PRMT9 TPR_REGION domain-containing protein in Gallus gallus [A0A3Q2U5C0]

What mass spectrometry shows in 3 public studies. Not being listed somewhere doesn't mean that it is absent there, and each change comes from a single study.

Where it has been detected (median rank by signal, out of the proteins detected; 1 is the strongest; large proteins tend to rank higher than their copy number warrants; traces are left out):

- DT40 cells | #3200 of 6100 (1 study)
- midbrain | #3700 of 5800 (1 study)
- chondrogenic micromass culture | #3800 of 5900 (1 study)

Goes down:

- day 15 vs day 1 of chondrogenic culture, in chondrogenic micromass cultures from chicken embryonic limb bud chondroprogenitor cells: 1.8× (n=3)
- day 6 vs day 1 of chondrogenic culture, in chondrogenic micromass cultures from chicken embryonic limb bud chondroprogenitor cells: 2× (n=3)